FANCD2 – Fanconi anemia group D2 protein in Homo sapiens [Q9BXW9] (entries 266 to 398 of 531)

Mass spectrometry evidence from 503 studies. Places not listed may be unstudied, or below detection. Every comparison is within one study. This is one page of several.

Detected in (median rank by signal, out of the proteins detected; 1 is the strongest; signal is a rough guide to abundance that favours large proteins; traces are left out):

* mobilized peripheral blood CD34+ cells  no. 5300 of 8300 (1 study)
* PSN1 cells  no. 6000 of 8900 (1 study)
* mammary xenograft tumor (Homo sapiens with Mus musculus)  no. 5800 of 8300 (1 study)

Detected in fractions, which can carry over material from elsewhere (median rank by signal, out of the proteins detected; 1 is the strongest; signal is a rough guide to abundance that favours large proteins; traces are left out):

* Huh7 cells, cytoplasm  no. 180 of 5700 (1 study)
* MCF-7 cells, culture medium  no. 160 of 580 (1 study)
* HEK293 cells, chromatin  no. 920 of 4500 (1 study)
* SHEP21N cells, membranes  no. 880 of 3200 (1 study)
* HEK293T cells, microsomes  no. 1300 of 6400 (1 study)
* K562 cells, NP-40-soluble fraction  no. 1500 of 5400 (1 study)
* naive pluripotent stem cells, chromatin  no. 1600 of 5600 (1 study)

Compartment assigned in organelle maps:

* nucleus  NCI-H1975 cells, NCI-H2009 cells, HEK293 cells, U2OS cells
* nucleus, including speckles  HCC827 cells

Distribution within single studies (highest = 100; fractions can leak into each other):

* CAL-51 cells 100, MCF7 cells 82, BT-20 cells 72, HCC1143 cells 64, down to HCC1419 cells 38
* MDA-MB-453 cells 100, HCC1599 cells 86, HCC2157 cells 67, BT-549 cells 54, down to HCC1937 cells 36
* induced pluripotent stem cells 100, embryoid bodies 98, foreskin fibroblasts 33
* induced pluripotent stem cells 100, RKO cells 68, HT-29 cells 42
* embryonic stem cells 100, embryoid bodies 80, foreskin fibroblasts 54
* embryonic stem cells 100, embryoid bodies 69, foreskin fibroblasts 49
* THP-1 cells 100, ML-2 cells 81, KG-1 cells 69, SKM-1 cells 68, down to ME-1 cells 16
* KYSE-270 cells 100, SU.86.86 cells 74, COR-L24 cells 11, TT cells 1
* Jurkat cells 100, HEK293T cells 94, CAL-33 cells 35, SK-N-AS cells 24
* HEK293T cells 100, HCT116 cells 67, U2OS cells 66, RPE1 cells 41
* Jurkat cells 100, NCI-H2030 cells 96, LPS141 cells 87, SK-MEL-2 cells 82, down to SK-MEL-147 cells 43
* HPAC cells 100, MIA PaCa-2 cells 69, PANC-1 cells 62, Panc 10.05 cells 47, down to AsPC-1 cells 22
* MCF7 cells 100, Jurkat cells 89, U2OS cells 76, HEK293 cells 70, down to HepG2 cells 3
* fractions of neural stem cells: cytosol 100, whole 84, nucleus 28
* fractions of HEK293T cells: whole 100, microsomes 69, REEP5-positive ER membrane vesicles 49
* fractions of HEK293T cells: whole 100, microsomes 55, SEC61b-positive ER membrane vesicles 51

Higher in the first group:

* human 22Rv1 prostate cancer cells vs human RWPE-1 benign prostate epithelial cells | 22Rv1 prostate cancer cells vs benign RWPE-1 cells, both in MEM | 3.7x (n=3)
* primary B cells isolated from human peripheral blood and cultured | EBV infection (4 days) vs uninfected | 5.8x (n=3)
* primary B cells isolated from human peripheral blood and cultured | EBV infection (7 days) vs uninfected | 4.6x (n=3)
* primary B cells isolated from human peripheral blood and cultured | EBV infection (14 days) vs uninfected | 3.5x (n=3)
* primary B cells isolated from human peripheral blood and cultured | EBV infection (28 days) vs uninfected | 3.3x (n=3)
* human cerebral organoids derived from stem cells | day 43 vs day 0 of differentiation | 5.2x (n=4)
* human cerebral organoids derived from stem cells | day 70 vs day 0 of differentiation | 6.9x (n=4)
* human cerebral organoids derived from stem cells | day 120 vs day 0 of differentiation | 5.6x (n=4)
* crude chromatin fraction of human HEK293 cells | heat shock vs control | 3.8x (n=3)
* crude chromatin fraction of human HEK293 cells | heat shock followed by recovery vs control | 3.2x (n=3)
* cytosolic fraction of human HEK293 cells | Tim8b knockout vs wild type, both untreated | 1.5x (n=3)
* human HFFF-TERT fibroblasts | MG132 (from 2 h after infection) vs no MG132, in vaccinia virus infection at 12 h | 1.4x (n=3)
* human hTERT-RPE-1 cells synchronised with palbociclib | 15 h (M/early G1) vs 0 h after release from palbociclib arrest | 1.6x (n=2)
* human induced pluripotent stem cells 201B7 vs human dermal fibroblasts HDF1388 in culture | iPSC 201B7 vs parental dermal fibroblasts | quantified only in iPSC (n=3)
* human induced pluripotent stem cells differentiated into keratinocytes in culture | passage 0 vs day 17 of differentiation | 1.9x (n=5)
* human K029A melanoma cells | chronic BRAF-inhibitor resistant vs parental, both DMSO-treated | 1.5x (n=3)
* human K029A melanoma cells | pitavastatin plus GGPP vs pitavastatin alone, in BRAF-inhibitor resistant cells | 1.3x (n=3)
* human LNCaP prostate cancer cells vs human RWPE-1 benign prostate epithelial cells | LNCaP prostate cancer cells vs benign RWPE-1 cells, both in MEM | 2.5x (n=3)
* early-stage non-small cell lung cancer tumours | squamous cell carcinoma vs adenocarcinoma | 1.6x (n=32)
* early-stage non-small cell lung cancer tumours | large cell neuroendocrine carcinoma vs adenocarcinoma | 1.9x (n=10)
* human MCF-7 breast cancer cells FACS-sorted from 3D spheroids | co-culture with neural progenitor cells vs spheroids alone | 1.4x (n=4)
* human MCF7 breast cancer cells | long-term estrogen-deprived (LTED) vs parental, both serum-starved and unstimulated | 2x (n=3)
* human MCF7 breast cancer cells | long-term estrogen-deprived (LTED) cells in their own estrogen-free medium vs parental cells in normal medium | 1.7x (n=3)
* human MCF7 breast cancer cells | long-term estrogen deprivation vs parental regular medium | 1.9x (n=3)
* human MHH-ES-1 Ewing sarcoma cells with doxycycline-inducible EWSR1-FLI1 shRNA | doxycycline-induced EWSR1-FLI1 knockdown vs untreated | 5.9x (n=3)
* human MIA PaCa-2 pancreatic cancer cells | hydroxychloroquine vs water control | quantified only in HCQ (n=3)
* human PaTu-8902 pancreatic cancer cells | 500 nM brequinar (24 h) vs DMSO | 1.4x (n=3)
* human PaTu-8902 pancreatic cancer cells | 5 uM brequinar (24 h) vs DMSO | 1.4x (n=3)
* human PaTu-8902 pancreatic cancer cells | 500 nM brequinar (7 days) vs DMSO | 1.7x (n=3)
* human PaTu-8988T pancreatic cancer cells | 5 uM brequinar (24 h) vs DMSO | 1.3x (n=3)
* human PC3 prostate cancer cells vs human RWPE-1 benign prostate epithelial cells | PC3 prostate cancer cells vs benign RWPE-1 cells, both in MEM | 1.8x (n=3)
* laser-microdissected cells from formalin-fixed prostate tissue of a patient with signet ring cell carcinoma | signet ring carcinoma cells vs non-cancerous epithelial cells | quantified only in signet ring cells (n=3)
* human induced pluripotent stem cell-derived retinal pigment epithelium monolayers | 48 h after enzymatic dissociation vs undissociated monolayer | 5.6x (n=3)
* human SW620 colorectal adenocarcinoma cells expressing HLA-A*03:01 | chemotherapy vs DMSO | 1.5x (n=3)
* human THP-1 cells | DYRK1A inhibitor SM13797 (24 h) vs DMSO | 1.3x (n=3)
* human U251 glioblastoma cells | 10 µM L41 (72 h) vs untreated | 2.5x (n=3)
* human U251 glioblastoma cells | 10 µM ALGERNON (72 h) vs untreated | 3.9x (n=3)
* human U-2 OS osteosarcoma cells | CPSF6 knockdown vs non-silencing control, both at 32 °C | 1.6x (n=4)
* human U-2 OS osteosarcoma cells | 32 °C vs 37 °C in CPSF6 knockdown cells | 1.9x (n=4)

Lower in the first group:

* human 1BR3-hTERT immortalized fibroblasts | 6 Gy irradiation (48 h) vs untreated, in PBRM1 knockout cells | 3.2x (n=2)
* human A375 melanoma cells | vemurafenib (24 h) vs untreated | 1.6x (n=3)
* human A375 melanoma cells | riboflavin-deficient vs 1 µM riboflavin medium, 144 h | 2x (n=5)
* human A431 epidermoid carcinoma cells | gefitinib (48 h) vs untreated, both with control siRNA | 1.5x (n=3)
* human A431 epidermoid carcinoma cells | gefitinib (48 h) vs untreated, both with BCL6 siRNA | 1.3x (n=3)
* human A549 cells | NS1 G184R vs NS1 G184 virus (S103/I106 background) | 1.6x (n=6)
* human A549 lung adenocarcinoma cells | bleomycin (60 ug/mL, 72 h) vs DMSO control | 2.8x (n=5)
* human A549 lung adenocarcinoma cells | dexamethasone (1 µM, 48 h) vs untreated | 5.9x (n=4)
* human A549 lung carcinoma cells | cisplatin vs dimethylformamide vehicle | 2.8x (n=5)
* human A549-ACE2 cells | SARS-CoV-2 infection (24 h) vs mock | 2.6x (n=4)
* human A549-ACE2 cells | tubercidin vs DMSO, SARS-CoV infected | 1.7x (n=4)
* human A549-ACE2 cells | tubercidin vs DMSO, SARS-CoV-2 infected | 1.8x (n=4)
* human A549-ACE2 cells | SARS-CoV-2 infection (24 h) vs uninfected | 1.3x (n=2)
* human A673 Ewing sarcoma cells with doxycycline-inducible EWSR1-FLI1 shRNA | doxycycline-induced EWSR1-FLI1 knockdown vs untreated | 2.7x (n=3)
* differentiated polarized monolayers of human ARPE-19 cells | LPS (24 h) vs untreated | 1.7x (n=3)
* human BxPC-3 pancreatic ductal adenocarcinoma cells | RS-35d (20 µM, 24 h) vs DMSO vehicle | quantified only in Control (n=3)
* 10-week cortical organoids differentiated from human induced pluripotent stem cells vs human induced pluripotent stem cells (UCLiOO017-A-1 line) | cortical organoids (IDMA medium) vs undifferentiated iPSCs | quantified only in iPSC (n=3)
* human cultured cell line | 17-AAG vs DMSO, in wild-type cells | 6.7x (n=3)
* human cultured cell line | 17-AAG vs DMSO, in CHIP knockout cells | 7.4x (n=3)
* cultured human cells | covalent PIN1 inhibitor CL41 vs DMSO | 1.5x (n=2)
* human neural stem cells differentiated in culture for 14 days vs human neural stem cells in culture | 14 days of differentiation (PBS) vs undifferentiated | 2.5x (n=3)
* human DU145 prostate cancer cells | menadione vs untreated | 1.7x (n=4)
* embryoid bodies differentiated from human HS980 embryonic stem cells vs human HS980 embryonic stem cells | embryoid body differentiation vs undifferentiated stem cells | 1.5x (n=3)
* human EW-3 Ewing sarcoma cells with doxycycline-inducible EWSR1-ERG shRNA | doxycycline-induced EWSR1-ERG knockdown vs untreated | 2.3x (n=3)
* patient-derived GNS166 glioma stem cells cultured as adherent neural stem cell cultures | 5 µM FRB44 vs untreated | 2.5x (n=4)
* patient-derived GNS166 glioma stem cells cultured as adherent neural stem cell cultures | 5 µM FRB56 vs untreated | 2.1x (n=4)
* human GSC456 glioblastoma stem cells | YRDC knockdown vs control knockdown, both in high threonine medium | 1.8x (n=4)
* human HCC827 lung adenocarcinoma cells | gefitinib-resistant HCC827/GR vs parental HCC827 | 3x (n=3)
* human HCCLM3 hepatocellular carcinoma cells | TGFB1 (10 ng/mL, 48 h) vs untreated | quantified only in untreated (n=3)
* human HCT-116 colon cancer cells | CB039 (24 h) vs DMSO | 1.7x (n=4)
* human HCT116 cells with auxin-inducible degron-tagged UPF1 | auxin-induced UPF1 depletion (24 h) vs DMSO | 1.6x (n=4)
* human HCT116 cells | indisulam (24 h) vs DMSO | 1.9x (n=6)
* human HEK293 wild-type cells | hypoxia (1% O2, 1 week) vs normoxia (21% O2) | 2.2x (n=3)
* mitoplasts from human HEK293 cells | ATPAF1, ATPAF2 and FMC1 triple knockout vs wild type | 1.6x (n=2)
* human HEK293T cells | chronic heat stress 39 °C for 1 day vs 37 °C, Hsp90α knockout | 1.5x (n=3)
* human HEK293T cells | chronic heat stress 39 °C for 1 day vs 37 °C, Hsp90β knockout | 1.5x (n=3)
* human HepG2 hepatoma cells | diclofenac plus interleukin-6 vs interleukin-6 alone | 2x (n=3)
* human HepG2 hepatoma cells | diclofenac vs DMSO vehicle | 1.6x (n=3)
* human HFFF-TERT telomerase-immortalised foreskin fibroblasts | MVA infection with cytosine arabinoside (18 h) vs mock-infected | 2.1x (n=2)
* human HT-1080 fibrosarcoma cells | elesclomol with CuCl2 vs vehicle (DMSO) | 1.3x (n=3)
* human HT-1080 fibrosarcoma cells | RSL3 vs vehicle (DMSO) | 1.5x (n=3)
* human HT29 colorectal cancer cells | PHD2 and GSTP1 double knockout vs control | 2.8x (n=3)
* human Huh7 cells | 10 µM DUBTAC A1 (48 h) vs DMSO | 2x (n=3)
* NP-40-insoluble fraction of human IMR90 lung fibroblasts | replicative senescent vs proliferative | 3.6x (n=4)
* NP-40-insoluble fraction of human IMR90 lung fibroblasts | replicative senescent vs proliferative, both ATP-supplemented | 3.5x (n=4)
* total lysate of human IMR90 lung fibroblasts | replicative senescent vs proliferative | 2.8x (n=4)
* proliferative early-passage human IMR90 lung fibroblasts | Inflachromene (5 days) vs untreated | quantified only in untreated (n=3)
* proliferative early-passage human IMR90 lung fibroblasts | DMAG-17 (3 days) vs untreated | 7.3x (n=3)
* proliferative early-passage human IMR90 lung fibroblasts | serum starvation (0.01% FBS, 1 day) vs complete medium | quantified only in untreated (n=3)
* proliferative early-passage human IMR90 lung fibroblasts | hydrogen peroxide (2 h, lysed 24 h later) vs untreated | 2.8x (n=3)
* human IMR90 lung fibroblasts | replicative senescence vs proliferative cells | 1.9x (n=4)
* human IMR90 lung fibroblasts | replicative senescence vs proliferative | 1.7x (n=4)
* human IMR90 lung fibroblasts | replicative senescence vs proliferative, both treated with 8 uM Bortezomib for 4 h | 1.7x (n=4)
* induced hepatocytes differentiated from human iPSCs in culture vs human induced pluripotent stem cells | induced hepatocytes vs iPSCs, both control | quantified only in iPSC control (n=5)
* human hiPSC-derived Ngn2-induced neurons vs human hiPSCs | Ngn2-induced neurons (18 days) vs hiPSCs | 2.9x (n=2)
* H9 human embryonic stem cells differentiating into induced neurons by NGN2 induction | day 4 vs day 0 of neuronal differentiation | 1.5x (n=2)
* H9 human embryonic stem cells differentiating into induced neurons by NGN2 induction | day 6 vs day 0 of neuronal differentiation | 1.5x (n=2)
* H9 human embryonic stem cells differentiating into induced neurons by NGN2 induction | day 8 vs day 0 of neuronal differentiation | 2.7x (n=2)
* H9 human embryonic stem cells differentiating into induced neurons by NGN2 induction | day 10 vs day 0 of neuronal differentiation | 2.6x (n=2)
* H9 human embryonic stem cells differentiating into induced neurons by NGN2 induction | day 12 vs day 0 of neuronal differentiation | 2.8x (n=2)
* human iPSC-derived cells carrying doxycycline-inducible NGN2, cultured feeder-free | day 14 of neuronal induction vs undifferentiated iPSCs | 5.6x (n=3)
* human iPSC-derived cardiomyocytes | day 60 vs day 5 of maturation, wild type | 12x (n=3)
* human iPSC-derived cardiomyocytes | day 60 vs day 5 of maturation, cTnC D65A mutant | quantified only in D65A day 5 (n=3)
* human iPSC-derived endothelial cells vs human induced pluripotent stem cells | iPSC-derived endothelial cells (day 21) vs undifferentiated iPSCs | 16x (n=3)
* human induced pluripotent stem cells differentiated into keratinocytes in culture | day 17 of differentiation vs day 0 | 7.8x (n=5)
* human KOLF2.1J iPSCs differentiated into neurons in culture | day 7 of neuronal differentiation vs undifferentiated iPSCs | 7.4x (n=5)